Title: SCO2532 (PhoH-like protein), Streptomyces coelicolor

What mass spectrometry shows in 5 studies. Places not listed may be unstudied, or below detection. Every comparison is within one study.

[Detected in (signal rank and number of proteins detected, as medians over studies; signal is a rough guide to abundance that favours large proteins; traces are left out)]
• cultured cells: rank 810 of 1900 (4 studies, 590 to 1300)

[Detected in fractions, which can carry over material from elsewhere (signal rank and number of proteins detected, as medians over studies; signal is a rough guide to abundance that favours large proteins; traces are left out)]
• cultured cells, 70S ribosome fraction: rank 99 of 390 (1 study)

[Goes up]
• Streptomyces coelicolor colonies grown on SFM agar; strain 2H1A vs wild type: 1.7× (n=3)
• Streptomyces coelicolor colonies grown on SFM agar; strain 2H1I vs wild type: 5.4× (n=3)
• Streptomyces coelicolor colonies grown on SFM agar; strain 8H1B vs wild type: 1.6× (n=3)
• Streptomyces coelicolor colonies grown on SFM agar; strain 9H1A vs wild type: 5.9× (n=3)
• 70S ribosome fractions from wild-type Streptomyces coelicolor A3(2) cells; tetracycline (0.25 µg/ml, 2 h) vs untreated, in wild type: 4.6× (n=4)

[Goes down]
• 70S ribosome fractions from Streptomyces coelicolor A3(2) wblC deletion mutant cells vs 70S ribosome fractions from wild-type Streptomyces coelicolor A3(2) cells; wblC deletion vs wild type, both treated with tetracycline: 7.6× (n=4)